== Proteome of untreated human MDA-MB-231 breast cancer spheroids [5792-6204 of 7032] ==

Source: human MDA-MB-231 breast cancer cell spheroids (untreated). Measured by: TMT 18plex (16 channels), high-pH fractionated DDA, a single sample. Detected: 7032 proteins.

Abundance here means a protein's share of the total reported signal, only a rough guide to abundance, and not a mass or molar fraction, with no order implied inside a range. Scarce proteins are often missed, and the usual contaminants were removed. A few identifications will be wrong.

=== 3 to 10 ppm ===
- ABCA1
- ABCD4
- ABT1
- ADAM8
- ADGRG1
- AFF1
- AFG1L
- ALDH3B1
- ALG10
- ALG3
- AMBRA1
- ANKRD27
- AP5S1
- APBB1
- APEX2
- ARFRP1
- ARHGAP23
- ARHGAP4
- ARID4A
- ARK2N
- ARNT
- ARSA
- ASPM
- ATF7IP
- ATP6V1F
- AVEN
- B4GALT3
- BCAS1
- BCAS3
- BICC1
- BLTP1
- BOD1
- BRD1
- BRIP1
- BTBD9
- C2orf68
- C3orf38
- C6orf132
- CAMK1
- CASZ1
- CBLB
- CBX2
- CCDC174
- CCDC28A
- CCDC71L
- CCDC77
- CCDC88C
- CCNDBP1
- CD81
- CDK6
- CDKN1A
- CDR2L
- CELSR1
- CEP43
- CEP89
- CHD9
- CHMP4C
- CHPF
- CISD3
- CLK3
- CLSPN
- CMIP
- CNOT4
- CNTRL
- COL4A1
- COP1
- COX19
- CPTP
- CRYBG3
- CSRP2
- CTAGE1
- CTC1
- CUTA
- CYP27A1
- DALRD3
- DCAF15
- DDX28
- DENND2B
- DENND4A
- DGCR8
- DHX40
- DNM3
- DSC2
- DSTYK
- DVL1
- DYNC2I1
- DYNC2I2
- DYRK1A
- EDRF1
- EFR3A
- ELF1
- EPB41L5
- ERCC5
- ESRRA
- EVI5L
- EXT2
- EXTL3
- F8A1
- FAAH
- FAM185A
- FBH1
- FBXL4
- FBXO11
- FBXO4
- FCF1
- FERRY3
- FIG4
- FLCN
- FMO5
- FOCAD
- GALNT13
- GCAT
- GEMIN2
- GEMIN8
- GINM1
- GINS3
- GMEB2
- GNA12
- GNPTAB
- GON4L
- GPR108
- GPS2
- GRAMD2B
- GRIP1
- GSTA1
- GSTT1
- GXYLT1
- HAUS2
- HGSNAT
- HIF1AN
- HINT2
- HJURP
- HLA-H
- HMGXB4
- HOMER1
- IBA57
- ICA1
- IDNK
- IFI44
- IFT172
- IFT22
- IFT46
- IFT52
- IGFBP5
- IGSF8
- IMP3
- ING2
- INPP5F
- ITGA10
- JADE1
- JRK
- JUND
- KANK1
- KAT14
- KAT5
- KAT6B
- KATNB1
- KCNMA1
- KDM1B
- KDM2B
- KDM6A
- KHDRBS3
- KHNYN
- KIAA0513
- KIF16B
- KIF21B
- KIF3C
- KLHDC2
- KLHL7
- KMT2B
- KMT2C
- KNSTRN
- L3HYPDH
- L3MBTL2
- LAPTM4B
- LLPH
- LMBR1
- LMBRD1
- LPIN1
- LRP10
- LRP11
- LRRC8C
- MAD2L1BP
- MAFG
- MAML1
- MAP3K20
- MAP3K6
- MAP4K2
- MAPKAP1
- MARF1
- MARVELD2
- MAST2
- MB
- MBD1
- MCEE
- MED24
- METTL1
- MEX3D
- MFSD14A
- MGA
- Mgu
- MIB2
- MINDY2
- MISP
- MLLT10
- MLX
- MRM2
- MRNIP
- MRPS17
- MSANTD2
- MST1R
- MTERF3
- MTF2
- MTMR6
- MX2
- MXRA8
- MYO5B
- MYO9A
- NACC2
- NAGPA
- NCOA7
- NDUFB1
- NEK6
- NFIB
- NFKBIA
- NID1
- NME6
- NOS1AP
- NPAT
- NR2F6
- NRBF2
- NRGN
- NRP2
- NSUN4
- NUBPL
- NUDT10
- NUMBL
- OFD1
- OGFOD3
- OMA1
- ORC5
- ORMDL3
- OSCP1
- OTUB2
- PARP2
- PCBP3
- PCBP4
- PCDH1
- PCDHGC3
- PGPEP1
- PHACTR1
- PHKA2
- PIGO
- PIGQ
- PIK3C2B
- PIP5K1A
- PJA2
- PLAUR
- PLEKHA7
- PLEKHF2
- PLEKHG3
- PLEKHM1
- POGLUT2
- POLE3
- POLG
- POU2F1
- PPIP5K1
- PPP1R9A
- PPP2R5B
- PPP4R3B
- PRKAB1
- PRKAG2
- PRKAR2B
- PRPF18
- PRSS8
- PSMB10
- PTAR1
- PTCD2
- PTPRS
- PYROXD1
- Q1RMK2, (Bos taurus) IGHM protein
- QTRT1
- RAB11A
- RAB3A
- RAB40C
- RAP2A
- RASA4B
- RBL1
- RBMX2
- RCCD1
- RDH13
- RELL1
- REPIN1
- RERE
- RFXANK
- RGS3
- RHOT1
- RIT1
- RLF
- RLIG1
- RNF13
- RNF145
- RNF19A
- RNF2
- RPF1
- RREB1
- SAC3D1
- SC5D
- SCAF4
- SCAI
- SCYL3
- SDHD
- SELENOW
- SEMA4C
- SH3BP2
- SH3BP5L
- SH3RF1
- SHROOM3
- SIK2
- SIKE1
- SLC25A25
- SLC25A33
- SLC25A35
- SLC30A6
- SLC35A1
- SLC35B1
- SLC6A14
- SLX9
- SMG5
- SMYD4
- SNED1
- SNRNP27
- SNX13
- SP1
- SPICE1
- SPNS1
- SRGAP1
- SS18
- STOML1
- STX10
- SYK
- SYNPO2
- SYT5
- TADA1
- TADA2B
- TADA3
- TAF5
- TAPBPL
- TASP1
- TBC1D9
- TCEA2
- TDP2
- TEAD3
- TEFM
- TENT4B
- TEX2
- TGS1
- THSD4
- TIA1
- TLCD3A
- TM7SF3
- TMEM102
- TMEM164
- TMEM38B
- TMEM70
- TNS2
- TOM1L1
- TOR3A
- TOX4
- TPRN
- TRIM44
- TRIM65
- TRMT10A
- TRMT11
- TSC22D2
- TSC22D3
- TSPYL5
- TTC28
- TXNDC11
- UBE2J1
- ULK3
- UNC119
- UNK
- USP1
- USP3
- UTP11
- VAMP4
- VARS2
- VASN
- VLDLR
- VPS13B
- WDR24
- WDR35
- WDR45B
- WDR62
- WEE1
- WWP1
- YEATS2
- YEATS4
- ZBTB10
- ZBTB11
- ZBTB33
- ZBTB4
- ZBTB7A
- ZCCHC3
- ZER1
- ZFC3H1
- ZFP36L2
- ZFTRAF1
- ZMYM1
- ZNF280C
- ZNF385A
- ZYG11B